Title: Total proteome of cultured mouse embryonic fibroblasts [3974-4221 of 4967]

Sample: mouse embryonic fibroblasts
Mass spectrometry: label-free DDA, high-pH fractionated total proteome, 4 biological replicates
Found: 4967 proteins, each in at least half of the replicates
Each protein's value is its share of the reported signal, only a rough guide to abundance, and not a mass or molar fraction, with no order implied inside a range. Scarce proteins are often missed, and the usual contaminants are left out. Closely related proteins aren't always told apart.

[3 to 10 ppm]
symbol	description
Abhd16a	Phosphatidylserine lipase ABHD16A
Abhd6	Monoacylglycerol lipase ABHD6
Abl2	Tyrosine-protein kinase ABL2
Abr	Active breakpoint cluster region-related protein
Acad8	Isobutyryl-CoA dehydrogenase, mitochondrial
Acbd6	Acyl-CoA-binding domain-containing protein 6
Acsl3	Fatty acid CoA ligase Acsl3
Adam10	Disintegrin and metalloproteinase domain-containing protein 10
Adam9	Disintegrin and metalloproteinase domain-containing protein 9
Afap1	Actin filament-associated protein 1
Agfg2	Arf-GAP domain and FG repeat-containing protein 2
Ahdc1	Transcription factor Gibbin
Ajuba	LIM domain-containing protein ajuba
Akap9	A-kinase anchor protein 9
Akt2	RAC-beta serine/threonine-protein kinase
Aldh1l1	Cytosolic 10-formyltetrahydrofolate dehydrogenase
Aldh6a1	Methylmalonate-semialdehyde/malonate-semialdehyde dehydrogenase [acylating], mitochondrial
Amdhd2	N-acetylglucosamine-6-phosphate deacetylase
Ammecr1	Nuclear protein AMMECR1
Ammecr1l	AMMECR1-like protein
Anapc10	Anaphase-promoting complex subunit 10
Arb2a	Cotranscriptional regulator ARB2A
Arfgef1	Brefeldin A-inhibited guanine nucleotide-exchange protein 1
Arhgap10	Rho GTPase-activating protein 10
Arhgap28	Rho GTPase-activating protein 28
Arhgef25	Rho guanine nucleotide exchange factor 25
Arid5b	AT-rich interactive domain-containing protein 5B
Armcx2	Armadillo repeat-containing X-linked protein 2
Arsa	Arylsulfatase A
Atg5	Autophagy protein 5
Atp1a4	Sodium/potassium-transporting ATPase subunit alpha-4
B4galnt1	Beta-1,4 N-acetylgalactosaminyltransferase 1
Bacc1	BPTF-associated chromatin complex component 1
Bad	Bcl2-associated agonist of cell death
Bag5	BAG family molecular chaperone regulator 5
Bcas3	BCAS3 microtubule associated cell migration factor
Bcl7b	B-cell CLL/lymphoma 7 protein family member B
Bcl7c	B-cell CLL/lymphoma 7 protein family member C
Bcs1l	Mitochondrial chaperone BCS1
Bnip1	Vesicle transport protein SEC20
Brat1	Integrator complex assembly factor BRAT1
Brd8	Bromodomain-containing protein 8
Camkk2	Calcium/calmodulin-dependent protein kinase kinase 2
Cars2	Probable cysteine--tRNA ligase, mitochondrial
Cbx6	Chromobox protein homolog 6
Ccm2	Cerebral cavernous malformations protein 2 homolog
Ccz1	Vacuolar fusion protein CCZ1 homolog
Cd47	Leukocyte surface antigen CD47
Cdk5	Cyclin-dependent kinase 5
Cdk5rap2	CDK5 regulatory subunit-associated protein 2
Cenpv	Centromere protein V
Cep76	Centrosomal protein of 76 kDa
Cfap36	Cilia- and flagella-associated protein 36
Chchd6	MICOS complex subunit Mic25
Chd1l	Chromodomain-helicase-DNA-binding protein 1-like
Ciao3	Cytosolic iron-sulfur assembly component 3
Clspn	Claspin
Commd1	COMM domain-containing protein 1
Copz2	Coatomer subunit zeta-2
Cramp1	Protein cramped-like
Crtc2	CREB-regulated transcription coactivator 2
Csad	Cysteine sulfinic acid decarboxylase
Cwc15	Spliceosome-associated protein CWC15 homolog
Daam1	Disheveled-associated activator of morphogenesis 1
Decr2	Peroxisomal 2,4-dienoyl-CoA reductase [(3E)-enoyl-CoA-producing]
Des	Desmin
Dhcr7	7-dehydrocholesterol reductase
Dis3l	DIS3-like exonuclease 1
Dnajc14	DnaJ homolog subfamily C member 14
Dnajc25	DnaJ homolog subfamily C member 25
Dnmt3a	DNA (cytosine-5)-methyltransferase 3A
Dnttip1	Deoxynucleotidyltransferase terminal-interacting protein 1
Dzip3	E3 ubiquitin-protein ligase DZIP3
Ears2	Nondiscriminating glutamyl-tRNA synthetase EARS2, mitochondrial
Ecsit	Evolutionarily conserved signaling intermediate in Toll pathway, mitochondrial
Eef1a2	Elongation factor 1-alpha 2
Elp6	Elongator complex protein 6
Eral1	GTPase Era, mitochondrial
Ercc1	DNA excision repair protein ERCC-1
Espl1	Separin
Fgd3	FYVE, RhoGEF and PH domain-containing protein 3
Flrt3	Leucine-rich repeat transmembrane protein FLRT3
Fmn1	Formin-1
Fnbp1	Formin-binding protein 1
Fnbp4	Formin-binding protein 4
Foxc2	Forkhead box protein C2
Foxp1	Forkhead box protein P1
Gcc2	GRIP and coiled-coil domain-containing protein 2
Gfm2	Ribosome-releasing factor 2, mitochondrial
Gigyf1	GRB10-interacting GYF protein 1
Gins3	DNA replication complex GINS protein PSF3
Glmn	Glomulin
Gpalpp1	GPALPP motifs-containing protein 1
Gpr107	Protein GPR107
Gripap1	GRIP1-associated protein 1
Gtf2h3	General transcription factor IIH subunit 3
Haus1	HAUS augmin-like complex subunit 1
Hdgfl3	Hepatoma-derived growth factor-related protein 3
Herc2	E3 ubiquitin-protein ligase HERC2
Hexb	Beta-hexosaminidase subunit beta
Hjurp	Holliday junction recognition protein
Hps6	BLOC-2 complex member HPS6
Hypk	Huntingtin-interacting protein K
Id1	DNA-binding protein inhibitor ID-1
Ino80c	INO80 complex subunit C
Ints10	Integrator complex subunit 10
Ints2	Integrator complex subunit 2
Ipo13	Importin-13
Iqsec1	IQ motif and SEC7 domain-containing protein 1
Jagn1	Protein jagunal homolog 1
Kdm4a	Lysine-specific demethylase 4A
Kdsr	3-ketodihydrosphingosine reductase
Kif14	Kinesin-like protein KIF14
Kifap3	Kinesin-associated protein 3
Klc3	Kinesin light chain 3
Klf5	Krueppel-like factor 5
Klhl42	Kelch-like protein 42
Lage3	EKC/KEOPS complex subunit Lage3
Leng8	Leukocyte receptor cluster member 8 homolog
Limd1	LIM domain-containing protein 1
Man2c1	Alpha-mannosidase 2C1
Mapk8	Mitogen-activated protein kinase 8
Mbip	MAP3K12-binding inhibitory protein 1
Mecp2	Methyl-CpG-binding protein 2
Med11	Mediator of RNA polymerase II transcription subunit 11
Med12	Mediator of RNA polymerase II transcription subunit 12
Med15	Mediator of RNA polymerase II transcription subunit 15
Med19	Mediator of RNA polymerase II transcription subunit 19
Med25	Mediator of RNA polymerase II transcription subunit 25
Mfn2	Mitofusin-2
Mgst3	Glutathione S-transferase 3, mitochondrial
Mlf2	Myeloid leukemia factor 2
Mrpl10	Large ribosomal subunit protein uL10m
Mrpl14	Large ribosomal subunit protein uL14m
Mrps16	Small ribosomal subunit protein bS16m
Mrtfa	Myocardin-related transcription factor A
Mrtfb	Myocardin-related transcription factor B
Msra	Mitochondrial peptide methionine sulfoxide reductase
Mtif2	Translation initiation factor IF-2, mitochondrial
Mtmr12	Myotubularin-related protein 12
Mtpap	Poly(A) RNA polymerase, mitochondrial
Myl3	Myosin light chain 3
Naa16	N-alpha-acetyltransferase 16, NatA auxiliary subunit
Nab1	NGFI-A-binding protein 1
Naga	Alpha-N-acetylgalactosaminidase
Natd1	Protein NATD1
Ncaph2	Condensin-2 complex subunit H2
Nck2	Cytoplasmic protein NCK2
Ncor1	Nuclear receptor corepressor 1
Ndor1	NADPH-dependent diflavin oxidoreductase 1
Ndufa6	NADH dehydrogenase [ubiquinone] 1 alpha subcomplex subunit 6
Nedd4l	E3 ubiquitin-protein ligase NEDD4-like
Nfx1	Transcriptional repressor NF-X1
Nfyc	Nuclear transcription factor Y subunit gamma
Nhsl3	NHS-like protein 3
Nme4	Nucleoside diphosphate kinase, mitochondrial
Nme7	Nucleoside diphosphate kinase homolog 7
Nr2f2	COUP transcription factor 2
Nsd1	Histone-lysine N-methyltransferase, H3 lysine-36 specific
Nsun5	28S rRNA (cytosine-C(5))-methyltransferase
Nudt14	Uridine diphosphate glucose pyrophosphatase NUDT14
Numbl	Numb-like protein
Ogfod1	Prolyl 3-hydroxylase OGFOD1
Optn	Optineurin
Osbpl2	Oxysterol-binding protein-related protein 2
Otud7b	OTU domain-containing protein 7B
Oxa1l	Mitochondrial inner membrane protein OXA1L
Parp12	Protein mono-ADP-ribosyltransferase PARP12
Patl1	Protein PAT1 homolog 1
Pdcl	Phosducin-like protein
Pde4d	3',5'-cyclic-AMP phosphodiesterase 4D
Pi4kb	Phosphatidylinositol 4-kinase beta
Pik3r1	Phosphatidylinositol 3-kinase regulatory subunit alpha
Plcl2	Inactive phospholipase C-like protein 2
Ppip5k2	Inositol hexakisphosphate and diphosphoinositol-pentakisphosphate kinase 2
Ppp2r2d	Serine/threonine-protein phosphatase 2A 55 kDa regulatory subunit B delta isoform
Pter	N-acetyltaurine hydrolase
Ptpmt1	Phosphatidylglycerophosphatase and protein-tyrosine phosphatase 1
Q5EBG8	Uncharacterized protein C1orf50 homolog
Qpctl	Glutaminyl-peptide cyclotransferase-like protein
Rab39b	Ras-related protein Rab-39B
Rabep1	Rab GTPase-binding effector protein 1
Rbl1	Retinoblastoma-like protein 1
Rbm38	RNA-binding protein 38
Rbm47	RNA-binding protein 47
Rbsn	Rabenosyn-5
Rhbdf1	Inactive rhomboid protein 1
Rhoa	Transforming protein RhoA
Rnf115	E3 ubiquitin-protein ligase RNF115
Rps6ka1	Ribosomal protein S6 kinase alpha-1
Rps6ka5	Ribosomal protein S6 kinase alpha-5
Scnm1	Sodium channel modifier 1
Sdf2	Stromal cell-derived factor 2
Septin6	Septin-6
Shq1	Protein SHQ1 homolog
Shroom2	Protein Shroom2
Sipa1l1	Signal-induced proliferation-associated 1-like protein 1
Sipa1l3	Signal-induced proliferation-associated 1-like protein 3
Skp2	S-phase kinase-associated protein 2
Slc38a10	Solute carrier family 38 member 10
Slc4a2	Anion exchange protein 2
Slc6a6	Sodium- and chloride-dependent taurine transporter
Smg6	Telomerase-binding protein EST1A
Smg7	Nonsense-mediated mRNA decay factor SMG7
Smpdl3b	Acid sphingomyelinase-like phosphodiesterase 3b
Snrpn	Small nuclear ribonucleoprotein-associated protein N
Sowahc	Ankyrin repeat domain-containing protein SOWAHC
Spag5	Sperm-associated antigen 5
Spdl1	Protein Spindly
Spryd7	SPRY domain-containing protein 7
Stambpl1	AMSH-like protease
Stard4	StAR-related lipid transfer protein 4
Stk39	STE20/SPS1-related proline-alanine-rich protein kinase
Stxbp5	Syntaxin-binding protein 5
Synj1	Synaptojanin-1
Synj2	Synaptojanin-2
Synpo	Synaptopodin
Taco1	Translational activator of cytochrome c oxidase 1
Taf5	Transcription initiation factor TFIID subunit 5
Tamalin	General receptor for phosphoinositides 1-associated scaffold protein
Tars2	Threonine--tRNA ligase, mitochondrial
Tbc1d1	TBC1 domain family member 1
Tbc1d22a	TBC1 domain family member 22A
Tent2	Poly(A) RNA polymerase GLD2
Tent4b	Terminal nucleotidyltransferase 4B
Tex264	Testis-expressed protein 264 homolog
Tle3	Transducin-like enhancer protein 3
Tln2	Talin-2
Tmem132a	Transmembrane protein 132A
Tmem245	Transmembrane protein 245
Tnrc6b	Trinucleotide repeat-containing gene 6B protein
Tor1a	Torsin-1A
Traf2	TNF receptor-associated factor 2
Trps1	Zinc finger transcription factor Trps1
Tsen15	tRNA-splicing endonuclease subunit Sen15
Tspan3	Tetraspanin-3
Ttc3	E3 ubiquitin-protein ligase TTC3
Ttl	Tubulin--tyrosine ligase
Ttpal	Alpha-tocopherol transfer protein-like
Ube2h	Ubiquitin-conjugating enzyme E2 H
Ubtd2	Ubiquitin domain-containing protein 2
Vamp2	Vesicle-associated membrane protein 2
Wdfy3	WD repeat and FYVE domain-containing protein 3
Wdr7	WD repeat-containing protein 7
Xylb	Xylulose kinase
Yipf4	Protein YIPF4
Zgpat	Zinc finger CCCH-type with G patch domain-containing protein
Znf609	Zinc finger protein 609